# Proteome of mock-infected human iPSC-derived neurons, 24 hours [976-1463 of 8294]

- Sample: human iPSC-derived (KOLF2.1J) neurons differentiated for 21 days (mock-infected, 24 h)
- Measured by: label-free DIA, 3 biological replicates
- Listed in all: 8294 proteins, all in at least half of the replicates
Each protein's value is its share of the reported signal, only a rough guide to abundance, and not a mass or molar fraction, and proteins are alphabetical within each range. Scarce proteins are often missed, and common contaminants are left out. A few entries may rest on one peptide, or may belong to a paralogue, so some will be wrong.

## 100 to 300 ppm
- ABAT 4-aminobutyrate aminotransferase, mitochondrial
- ABHD10 Palmitoyl-protein thioesterase ABHD10, mitochondrial
- ACIN1 Apoptotic chromatin condensation inducer in the nucleus
- ACSL3 Fatty acid CoA ligase Acsl3
- ADSS2 Adenylosuccinate synthetase isozyme 2
- AGK Acylglycerol kinase, mitochondrial
- AIMP2 Aminoacyl tRNA synthase complex-interacting multifunctional protein 2
- AK3 GTP:AMP phosphotransferase AK3, mitochondrial
- AKR7A2/AKR7L Aflatoxin B1 aldehyde reductase member 2
- ALDH4A1 Delta-1-pyrroline-5-carboxylate dehydrogenase, mitochondrial
- ALDH5A1 Succinate-semialdehyde dehydrogenase, mitochondrial
- AMPD2 AMP deaminase 2
- ANKFY1 Rabankyrin-5
- ANP32A/ANP32CP Acidic leucine-rich nuclear phosphoprotein 32 family member A
- ANP32B Acidic leucine-rich nuclear phosphoprotein 32 family member B
- AP3B1/AP3B2 AP-3 complex subunit beta-1
- AP3D1 AP-3 complex subunit delta-1
- API5 Apoptosis inhibitor 5
- ASAH1 Acid ceramidase
- ASMTL Probable bifunctional dTTP/UTP pyrophosphatase/methyltransferase protein
- ATAD1 Outer mitochondrial transmembrane helix translocase
- ATL1 Atlastin-1
- ATP9A Probable phospholipid-transporting ATPase IIA
- BCAP31 B-cell receptor-associated protein 31
- BSCL2 Seipin
- BZW1 eIF5-mimic protein 2
- CADM1 Cell adhesion molecule 1
- CAMKV CaM kinase-like vesicle-associated protein
- CAP2 Adenylyl cyclase-associated protein 2
- CAPN1 Calpain-1 catalytic subunit
- CARHSP1 Calcium-regulated heat-stable protein 1
- CARM1 Histone-arginine methyltransferase CARM1
- CBR1 Carbonyl reductase [NADPH] 1
- CDC37 Hsp90 co-chaperone Cdc37
- CISD1 CDGSH iron-sulfur domain-containing protein 1
- CLIP2 CAP-Gly domain-containing linker protein 2
- COMT Catechol O-methyltransferase
- COPG2 Coatomer subunit gamma-2
- COPS2 COP9 signalosome complex subunit 2
- COPS4 COP9 signalosome complex subunit 4
- COPS6 COP9 signalosome complex subunit 6
- CRK Adapter molecule crk
- CSNK2B Casein kinase II subunit beta
- CTNNB1 Catenin beta-1
- CUL3 Cullin-3
- CYP51A1 Lanosterol 14-alpha demethylase
- DAD1 Dolichyl-diphosphooligosaccharide--protein glycosyltransferase subunit DAD1
- DCTN4 Dynactin subunit 4
- DERL1 Derlin-1
- DIRAS1 GTP-binding protein Di-Ras1
- DNAJB11 DnaJ homolog subfamily B member 11
- EIF2B3 Translation initiation factor eIF2B subunit gamma
- EIF2S2 Eukaryotic translation initiation factor 2 subunit 2
- EIF2S3/EIF2S3B Eukaryotic translation initiation factor 2 subunit 3
- EIF3B Eukaryotic translation initiation factor 3 subunit B
- EIF3E Eukaryotic translation initiation factor 3 subunit E
- EIF4H Eukaryotic translation initiation factor 4H
- EIF5 Eukaryotic translation initiation factor 5
- ELOB Elongin-B
- EML4 Echinoderm microtubule-associated protein-like 4
- EWSR1 RNA-binding protein EWS
- FADS2 Acyl-CoA 6-desaturase
- FAF2 FAS-associated factor 2
- FAHD1 Oxaloacetate tautomerase FAHD1, mitochondrial
- FAM98B Protein FAM98B
- FLNC Filamin-C
- G3BP2 Ras GTPase-activating protein-binding protein 2
- GDPD1 Lysophospholipase D GDPD1
- GLS Glutaminase kidney isoform, mitochondrial
- GNL1 Guanine nucleotide-binding protein-like 1
- GNPDA1/GNPDA2 Glucosamine-6-phosphate deaminase 1
- GRHPR Glyoxylate reductase/hydroxypyruvate reductase
- GSS Glutathione synthetase
- GSTM2/GSTM4/GSTM1 Glutathione S-transferase Mu 2
- HM13 Signal peptide peptidase
- HNRNPF Heterogeneous nuclear ribonucleoprotein F
- HSD17B4 Peroxisomal multifunctional enzyme type 2
- HUWE1 E3 ubiquitin-protein ligase HUWE1
- IARS2 Isoleucine--tRNA ligase, mitochondrial
- IPO9 Importin-9
- IRGQ Immunity-related GTPase family Q protein
- KIDINS220 Kinase D-interacting substrate of 220 kDa
- KIF21A Kinesin-like protein KIF21A
- KPNA2 Importin subunit alpha-1
- LAMP1 Lysosome-associated membrane glycoprotein 1
- LARP1 La-related protein 1
- LARS1 Leucine--tRNA ligase, cytoplasmic
- LETM1 Mitochondrial proton/calcium exchanger protein
- LIN28B Protein lin-28 homolog B
- LONP1 Lon protease homolog, mitochondrial
- LRRC40 Leucine-rich repeat-containing protein 40
- LSM4 U6 snRNA-associated Sm-like protein LSm4
- MAP1S Microtubule-associated protein 1S
- MARCKSL1 MARCKS-related protein
- MESD LRP chaperone MESD
- MTDH Protein LYRIC
- MYL12A/MYL12B/MYL9 Myosin regulatory light chain 12A
- NAXE NAD(P)H-hydrate epimerase
- NDUFV1 NADH dehydrogenase [ubiquinone] flavoprotein 1, mitochondrial
- NEDD8 Ubiquitin-like protein NEDD8
- NEO1 Neogenin
- NT5C2 Cytosolic purine 5'-nucleotidase
- PCYOX1L Prenylcysteine oxidase 1-like
- PDXP Chronophin
- PFKP ATP-dependent 6-phosphofructokinase, platelet type
- PGRMC1 Membrane-associated progesterone receptor component 1
- PITHD1 PITH domain-containing protein 1
- PLCL1 Inactive phospholipase C-like protein 1
- POR NADPH--cytochrome P450 reductase
- PPP2R5B Serine/threonine-protein phosphatase 2A 56 kDa regulatory subunit beta isoform
- PPP2R5E Serine/threonine-protein phosphatase 2A 56 kDa regulatory subunit epsilon isoform
- PREPL Prolyl endopeptidase-like
- PRKACG cAMP-dependent protein kinase catalytic subunit gamma
- PRKCE Protein kinase C epsilon type
- PRPF8 Pre-mRNA-processing-splicing factor 8
- PSAP Prosaposin
- PSMD4 26S proteasome non-ATPase regulatory subunit 4
- PTPRS Receptor-type tyrosine-protein phosphatase S
- PUF60 Poly(U)-binding-splicing factor PUF60
- QARS1 Glutamine--tRNA ligase
- RAB2B Ras-related protein Rab-2B
- RBM39 RNA-binding protein 39
- REEP1 Receptor expression-enhancing protein 1
- RHEB GTP-binding protein Rheb
- RPL36AL/RPL36A Ribosomal protein eL42-like
- RPS12 Small ribosomal subunit protein eS12
- RPS29 Small ribosomal subunit protein uS14
- RPS6KA3 Ribosomal protein S6 kinase alpha-3
- SARM1 NAD(+) hydrolase SARM1
- SCAMP5 Secretory carrier-associated membrane protein 5
- SDCBP Syntenin-1
- SDHA Succinate dehydrogenase [ubiquinone] flavoprotein subunit, mitochondrial
- SDHB Succinate dehydrogenase [ubiquinone] iron-sulfur subunit, mitochondrial
- SEC11A Signal peptidase complex catalytic subunit SEC11A
- SEC23A Protein transport protein Sec23A
- SEC31A Protein transport protein Sec31A
- SESTD1 SEC14 domain and spectrin repeat-containing protein 1
- SF3B2 Splicing factor 3B subunit 2
- SF3B3 Splicing factor 3B subunit 3
- SH3BGRL2 SH3 domain-binding glutamic acid-rich-like protein 2
- SHTN1 Shootin-1
- SLC17A6 Vesicular glutamate transporter 2
- SLC2A1 Solute carrier family 2, facilitated glucose transporter member 1
- SNAP25 Synaptosomal-associated protein 25
- SNRNP200 U5 small nuclear ribonucleoprotein 200 kDa helicase
- SNU13 NHP2-like protein 1
- SNX4 Sorting nexin-4
- SPCS2 Signal peptidase complex subunit 2
- SRCIN1 SRC kinase signaling inhibitor 1
- SRSF10 Serine/arginine-rich splicing factor 10
- SSRP1 FACT complex subunit SSRP1
- SUGP2 SURP and G-patch domain-containing protein 2
- SYNGR1 Synaptogyrin-1
- THAP5 THAP domain-containing protein 5
- TIAL1/TIA1 Nucleolysin TIAR
- TIMM44 Mitochondrial import inner membrane translocase subunit TIM44
- TIPRL TIP41-like protein
- TMPO Lamina-associated polypeptide 2, isoforms beta/gamma
- TMSB10 Thymosin beta-10
- TOLLIP Toll-interacting protein
- TRA2A Transformer-2 protein homolog alpha
- TRIO Triple functional domain protein
- TWF1 Twinfilin-1
- USO1 General vesicular transport factor p115
- VBP1 Prefoldin subunit 3
- VKORC1L1 Vitamin K epoxide reductase complex subunit 1-like protein 1
- WBP2 WW domain-binding protein 2
- WDR37 WD repeat-containing protein 37
- WDR82 WD repeat-containing protein 82

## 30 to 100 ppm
- ACAA2 3-ketoacyl-CoA thiolase, mitochondrial
- ACACA Acetyl-CoA carboxylase 1
- ACAD8 Isobutyryl-CoA dehydrogenase, mitochondrial
- ACOT13 Acyl-coenzyme A thioesterase 13
- ACOT9 Acyl-coenzyme A thioesterase 9, mitochondrial
- ACTL6A Actin-like protein 6A
- ADO 2-aminoethanethiol dioxygenase
- AFAP1 Actin filament-associated protein 1
- AFDN Afadin
- AFG3L2 Mitochondrial inner membrane m-AAA protease component AFG3L2
- AHCYL2 Adenosylhomocysteinase 3
- AHNAK2 Protein AHNAK2
- AIFM1 Apoptosis-inducing factor 1, mitochondrial
- AIP AH receptor-interacting protein
- ALDH18A1 Delta-1-pyrroline-5-carboxylate synthase
- ALDH3A2 Aldehyde dehydrogenase family 3 member A2
- ALDH6A1 Methylmalonate-semialdehyde/malonate-semialdehyde dehydrogenase [acylating], mitochondrial
- AP3M1 AP-3 complex subunit mu-1
- APP Amyloid-beta precursor protein
- ARHGAP1 Rho GTPase-activating protein 1
- ARHGAP35 Rho GTPase-activating protein 35
- ARHGEF7 Rho guanine nucleotide exchange factor 7
- ARL1 ADP-ribosylation factor-like protein 1
- ARL6IP1 ADP-ribosylation factor-like protein 6-interacting protein 1
- ARPC5 Actin-related protein 2/3 complex subunit 5
- ASNS Asparagine synthetase [glutamine-hydrolyzing]
- ATAD3A ATPase family AAA domain-containing protein 3A
- ATP1A1 Sodium/potassium-transporting ATPase subunit alpha-1
- ATP5MJ ATP synthase F(0) complex subunit j, mitochondrial
- ATP5MK ATP synthase F(0) complex subunit k, mitochondrial
- ATP5PD ATP synthase peripheral stalk subunit d, mitochondrial
- ATP6V1D V-type proton ATPase subunit D
- BANF1 Barrier-to-autointegration factor
- BCLAF1 Bcl-2-associated transcription factor 1
- BOLA2 BolA-like protein 2
- BPGM Bisphosphoglycerate mutase
- BPHL Serine hydrolase BPHL
- BRSK2/BRSK1 Serine/threonine-protein kinase BRSK2
- BTF3L4 Transcription factor BTF3 homolog 4
- BUB3 Mitotic checkpoint protein BUB3
- BUD31 Protein BUD31 homolog
- C3 Complement C3
- CAD Multifunctional protein CAD
- CADM4 Cell adhesion molecule 4
- CALB1 Calbindin
- CAPN2 Calpain-2 catalytic subunit
- CAPRIN1 Caprin-1
- CBX1 Chromobox protein homolog 1
- CCDC124 Coiled-coil domain-containing protein 124
- CCDC39 Coiled-coil domain-containing protein 39
- CD47 Leukocyte surface antigen CD47
- CDV3 Protein CDV3 homolog
- CELF1 CUGBP Elav-like family member 1
- CHORDC1 Cysteine and histidine-rich domain-containing protein 1
- CISD2 CDGSH iron-sulfur domain-containing protein 2
- CNBP CCHC-type zinc finger nucleic acid binding protein
- CNTNAP1 Contactin-associated protein 1
- COPE Coatomer subunit epsilon
- COPS5 COP9 signalosome complex subunit 5
- CRACD Capping protein-inhibiting regulator of actin dynamics
- CRAT Carnitine O-acetyltransferase
- CRKL Crk-like protein
- CSNK1A1L/CSNK1A1 Casein kinase I isoform alpha-like
- CSNK1D/CSNK1E Casein kinase I isoform delta
- CSNK2A2 Casein kinase II subunit alpha'
- CUL2 Cullin-2
- CUL4B Cullin-4B
- CUL5 Cullin-5
- CYB5B Cytochrome b5 type B
- CYB5R1 NADH-cytochrome b5 reductase 1
- CYC1 Cytochrome c1, heme protein, mitochondrial
- CYTH3/CYTH2/CYTH1 Cytohesin-3
- DAZAP1 DAZ-associated protein 1
- DCTN3 Dynactin subunit 3
- DCTN5 Dynactin subunit 5
- DCTN6 Dynactin subunit 6
- DCXR L-xylulose reductase
- DDTL/DDT D-dopachrome decarboxylase-like protein
- DDX19A/DDX19B ATP-dependent RNA helicase DDX19A
- DDX39A ATP-dependent RNA helicase DDX39A
- DEK Protein DEK
- DHRS7 Dehydrogenase/reductase SDR family member 7
- DIABLO Diablo IAP-binding mitochondrial protein
- DLAT Dihydrolipoyllysine-residue acetyltransferase component of pyruvate dehydrogenase complex, mitochondrial
- DLG3 Disks large homolog 3
- DNAJC6 Auxilin
- DRAP1 Dr1-associated corepressor
- DUSP3 Dual specificity protein phosphatase 3
- EEF1D Elongation factor 1-delta
- EFTUD2 116 kDa U5 small nuclear ribonucleoprotein component
- EIF1AX/EIF1AY Eukaryotic translation initiation factor 1A, X-chromosomal
- EIF3D Eukaryotic translation initiation factor 3 subunit D
- EIF3F Eukaryotic translation initiation factor 3 subunit F
- EIF3G Eukaryotic translation initiation factor 3 subunit G
- EIF3H Eukaryotic translation initiation factor 3 subunit H
- EIF3L Eukaryotic translation initiation factor 3 subunit L
- EIF4G1 Eukaryotic translation initiation factor 4 gamma 1
- EIF6 Eukaryotic translation initiation factor 6
- ELMOD2 ELMO domain-containing protein 2
- EML5 Echinoderm microtubule-associated protein-like 5
- ENAH Protein enabled homolog
- EPB41 Protein 4.1
- EPHB2 Ephrin type-B receptor 2
- EPHX1 Epoxide hydrolase 1
- ERC1 ELKS/Rab6-interacting/CAST family member 1
- ERGIC1 Endoplasmic reticulum-Golgi intermediate compartment protein 1
- ERLIN2 Erlin-2
- ERO1A ERO1-like protein alpha
- EXOC4 Exocyst complex component 4
- FBL rRNA 2'-O-methyltransferase fibrillarin
- FEN1 Flap endonuclease 1
- FGF13 Fibroblast growth factor 13
- FIS1 Mitochondrial fission 1 protein
- FLII Protein flightless-1 homolog
- FMNL2 Formin-like protein 2
- FMR1 Fragile X messenger ribonucleoprotein 1
- FNBP1L Formin-binding protein 1-like
- FUCA1 Tissue alpha-L-fucosidase
- GABARAP/GABARAPL2/GABARAPL1 Gamma-aminobutyric acid receptor-associated protein
- GAPVD1 GTPase-activating protein and VPS9 domain-containing protein 1
- GATD1 Glutamine amidotransferase-like class 1 domain-containing protein 1
- GGCT Gamma-glutamylcyclotransferase
- GGH Gamma-glutamyl hydrolase
- GMFB Glia maturation factor beta
- GMPS GMP synthase [glutamine-hydrolyzing]
- GNA11 Guanine nucleotide-binding protein subunit alpha-11
- GPD1L Glycerol-3-phosphate dehydrogenase 1-like protein
- GPD2 Glycerol-3-phosphate dehydrogenase, mitochondrial
- GPSM1 G-protein-signaling modulator 1
- GPX4 Phospholipid hydroperoxide glutathione peroxidase GPX4
- GRB2 Growth factor receptor-bound protein 2
- GRIPAP1 GRIP1-associated protein 1
- GSPT1/GSPT2 Eukaryotic peptide chain release factor GTP-binding subunit ERF3A
- GSPT2 Eukaryotic peptide chain release factor GTP-binding subunit ERF3B
- GTF2I General transcription factor II-I
- GTPBP1 GTP-binding protein 1
- HADH Hydroxyacyl-coenzyme A dehydrogenase, mitochondrial
- HDAC6 Protein deacetylase HDAC6
- HIBCH 3-hydroxyisobutyryl-CoA hydrolase, mitochondrial
- HPRT1 Hypoxanthine-guanine phosphoribosyltransferase
- HSPA13 Heat shock 70 kDa protein 13
- HSPA4L Heat shock 70 kDa protein 4L
- IDH3A Isocitrate dehydrogenase [NAD] subunit alpha, mitochondrial
- IDI1 Isopentenyl-diphosphate Delta-isomerase 1
- INPP5F Phosphatidylinositide phosphatase SAC2
- ISLR2 Immunoglobulin superfamily containing leucine-rich repeat protein 2
- ISOC1 Isochorismatase domain-containing protein 1
- ITPA Inosine triphosphate pyrophosphatase
- KBTBD11 Kelch repeat and BTB domain-containing protein 11
- KHSRP Far upstream element-binding protein 2
- KIF1A Kinesin-like protein KIF1A
- KIF21B Kinesin-like protein KIF21B
- KIF3A Kinesin-like protein KIF3A
- KPNA4 Importin subunit alpha-3
- LINGO1 Leucine-rich repeat and immunoglobulin-like domain-containing nogo receptor-interacting protein 1
- LNPK Endoplasmic reticulum junction formation protein lunapark
- LRRC57 Leucine-rich repeat-containing protein 57
- LSM12 Protein LSM12
- LUC7L3 Luc7-like protein 3
- MACF1 Microtubule-actin cross-linking factor 1, isoforms 1/2/3/4/5
- MACROD1 ADP-ribose glycohydrolase MACROD1
- MAP2K1 Dual specificity mitogen-activated protein kinase kinase 1
- MAPK3 Mitogen-activated protein kinase 3
- MARK1 Serine/threonine-protein kinase MARK1
- MARK3 MAP/microtubule affinity-regulating kinase 3
- MAT2A S-adenosylmethionine synthase isoform type-2
- MEAK7 MTOR-associated protein MEAK7
- MMS19 MMS19 nucleotide excision repair protein homolog
- MPP2 MAGUK p55 subfamily member 2
- MPZL1 Myelin protein zero-like protein 1
- MRPS11 Small ribosomal subunit protein uS11m
- MSMO1 Methylsterol monooxygenase 1
- MTCH1 Mitochondrial carrier homolog 1
- MTCL3 Microtubule cross-linking factor 3
- MVK Mevalonate kinase
- MYO1C Unconventional myosin-Ic
- MYO3B Myosin-IIIb
- NAA15 N-alpha-acetyltransferase 15, NatA auxiliary subunit
- NAMPT Nicotinamide phosphoribosyltransferase
- NCBP1 Nuclear cap-binding protein subunit 1
- NDUFA10 NADH dehydrogenase [ubiquinone] 1 alpha subcomplex subunit 10, mitochondrial
- NDUFA11 NADH dehydrogenase [ubiquinone] 1 alpha subcomplex subunit 11
- NDUFA12 NADH dehydrogenase [ubiquinone] 1 alpha subcomplex subunit 12
- NDUFB6 NADH dehydrogenase [ubiquinone] 1 beta subcomplex subunit 6
- NDUFS5 NADH dehydrogenase [ubiquinone] iron-sulfur protein 5
- NIPSNAP2 Protein NipSnap homolog 2
- NIT1 Deaminated glutathione amidase
- NLGN2 Neuroligin-2
- NLN Neurolysin, mitochondrial
- NOP56 Nucleolar protein 56
- NOVA2 RNA-binding protein Nova-2
- NRBP1 Nuclear receptor-binding protein
- NRXN2 Neurexin-2
- NSFL1C NSFL1 cofactor p47
- NT5DC2 5'-nucleotidase domain-containing protein 2
- NUCKS1 Nuclear ubiquitous casein and cyclin-dependent kinase substrate 1
- NUDT11/NUDT4B/NUDT4/… Diphosphoinositol polyphosphate phosphohydrolase 3-beta
- NXN Nucleoredoxin
- OAT Ornithine aminotransferase, mitochondrial
- OGT UDP-N-acetylglucosamine--peptide N-acetylglucosaminyltransferase 110 kDa subunit
- P2RX3 P2X purinoceptor 3
- PACS1 Phosphofurin acidic cluster sorting protein 1
- PANK4 4'-phosphopantetheine phosphatase
- PAPSS1 Bifunctional 3'-phosphoadenosine 5'-phosphosulfate synthase 1
- PBDC1 Protein PBDC1
- PCCA Propionyl-CoA carboxylase alpha chain, mitochondrial
- PCYT2 Ethanolamine-phosphate cytidylyltransferase
- PDCD6IP Programmed cell death 6-interacting protein
- PDE6D Retinal rod rhodopsin-sensitive cGMP 3',5'-cyclic phosphodiesterase subunit delta
- PDXK Pyridoxal kinase
- PFAS Phosphoribosylformylglycinamidine synthase
- PITPNC1 Cytoplasmic phosphatidylinositol transfer protein 1
- PLBD2 Putative phospholipase B-like 2
- PLXNA1/PLXNA2 Plexin-A1
- PNP Purine nucleoside phosphorylase
- PPAT Amidophosphoribosyltransferase
- PPFIA3 Liprin-alpha-3
- PPIP5K2/PPIP5K1 Inositol hexakisphosphate and diphosphoinositol-pentakisphosphate kinase 2
- PPM1A/PPM1B Protein phosphatase 1A
- PPM1E Protein phosphatase 1E
- PPM1H Protein phosphatase 1H
- PPP5C Serine/threonine-protein phosphatase 5
- PRKCSH Glucosidase 2 subunit beta
- PRPF38A Pre-mRNA-splicing factor 38A
- PRPSAP2 Phosphoribosyl pyrophosphate synthase-associated protein 2
- PRR36 Proline-rich protein 36
- PSMD8 26S proteasome non-ATPase regulatory subunit 8
- PSMF1 Proteasome inhibitor PI31 subunit
- PYCR1 Pyrroline-5-carboxylate reductase 1, mitochondrial
- RAB21 Ras-related protein Rab-21
- RAB23 Ras-related protein Rab-23
- RAB33A Ras-related protein Rab-33A
- RAB35 Ras-related protein Rab-35
- RAB4A Ras-related protein Rab-4A
- RABGAP1 Rab GTPase-activating protein 1
- RALYL RNA-binding Raly-like protein
- RBBP4 Histone-binding protein RBBP4
- RBM14 RNA-binding protein 14
- RCC1 Regulator of chromosome condensation
- RET Proto-oncogene tyrosine-protein kinase receptor Ret
- RHOT1 Mitochondrial Rho GTPase 1
- RIMS1 Regulating synaptic membrane exocytosis protein 1
- RPL29 Large ribosomal subunit protein eL29
- RPL37AP8/RPL37A Putative ribosomal protein eL43-like
- RPS15 Small ribosomal subunit protein uS19
- RSU1 Ras suppressor protein 1
- RTCA RNA 3'-terminal phosphate cyclase
- SACM1L Phosphatidylinositol-3-phosphatase SAC1
- SAE1 SUMO-activating enzyme subunit 1
- SARNP SAP domain-containing ribonucleoprotein
- SART3 Spliceosome associated factor 3, U4/U6 recycling protein
- SBDS Ribosome maturation protein SBDS
- SCAMP1 Secretory carrier-associated membrane protein 1
- SEC11C Signal peptidase complex catalytic subunit SEC11C
- SEC24C Protein transport protein Sec24C
- SEC61A2/SEC61A1 Protein transport protein Sec61 subunit alpha isoform 2
- SEC63 Translocation protein SEC63 homolog
- SERINC1 Serine incorporator 1
- SF1 Splicing factor 1
- SH3GLB1 Endophilin-B1
- SIRT2 NAD-dependent protein deacetylase sirtuin-2
- SLC18A3 Vesicular acetylcholine transporter
- SLC1A4 Neutral amino acid transporter A
- SMAP1 Stromal membrane-associated protein 1
- SMARCA2/SMARCA4 SWI/SNF-related matrix-associated actin-dependent regulator of chromatin subfamily A member 2
- SMARCA5/SMARCA1 SWI/SNF-related matrix-associated actin-dependent regulator of chromatin subfamily A member 5
- SMARCC2 SWI/SNF complex subunit SMARCC2
- SMU1 WD40 repeat-containing protein SMU1
- SNX1/SNX2 Sorting nexin-1
- SNX3 Sorting nexin-3
- SNX30 Sorting nexin-30
- SNX6 Sorting nexin-6
- SOD2 Superoxide dismutase [Mn], mitochondrial
- SPOCK3 Testican-3
- SPTBN2 Spectrin beta chain, non-erythrocytic 2
- SRP68 Signal recognition particle subunit SRP68
- SRSF6 Serine/arginine-rich splicing factor 6
- SRSF9 Serine/arginine-rich splicing factor 9
- STRIP1 Striatin-interacting protein 1
- STT3A Dolichyl-diphosphooligosaccharide--protein glycosyltransferase subunit STT3A
- STT3B Dolichyl-diphosphooligosaccharide--protein glycosyltransferase subunit STT3B
- SUMO4/SUMO2/SUMO3 Small ubiquitin-related modifier 4
- SUPT16H FACT complex subunit SPT16
- SYT7 Synaptotagmin-7
- TBC1D24 TBC1 domain family member 24
- TCAF1 TRPM8 channel-associated factor 1
- TECR Very-long-chain enoyl-CoA reductase
- TES Testin
- TFAM Transcription factor A, mitochondrial
- THRAP3 Thyroid hormone receptor-associated protein 3
- TIMM50 Mitochondrial import inner membrane translocase subunit TIM50
- TM9SF2 Transmembrane 9 superfamily member 2
- TMEM11 Transmembrane protein 11, mitochondrial
- TMEM126A Transmembrane protein 126A
- TMEM43 Transmembrane protein 43
- TMX4 Thioredoxin-related transmembrane protein 4
- TNPO2 Transportin-2
- TOP1 DNA topoisomerase 1
- TPM4 Tropomyosin alpha-4 chain
- TRIM3 Tripartite motif-containing protein 3
- TUBB8 Tubulin beta-8 chain
- TUT4 Terminal uridylyltransferase 4
- TXNDC5 Thioredoxin domain-containing protein 5
- UBA2 SUMO-activating enzyme subunit 2
- UBA5 Ubiquitin-like modifier-activating enzyme 5
- UBA6 Ubiquitin-like modifier-activating enzyme 6
- UBAP2L Ubiquitin-associated protein 2-like
- UBE2E2 Ubiquitin-conjugating enzyme E2 E2
- UBE2K Ubiquitin-conjugating enzyme E2 K
- UBE2O (E3-independent) E2 ubiquitin-conjugating enzyme
- UFD1 Ubiquitin recognition factor in ER-associated degradation protein 1
- UFM1 Ubiquitin-fold modifier 1
- UPF1 Regulator of nonsense transcripts 1
- USP7 Ubiquitin carboxyl-terminal hydrolase 7
- USP9Y/USP9X Ubiquitin carboxyl-terminal hydrolase 9Y
- VAC14 Protein VAC14 homolog
- WDR7 WD repeat-containing protein 7
- ZNF207 BUB3-interacting and GLEBS motif-containing protein ZNF207
- ZNF512 Zinc finger protein 512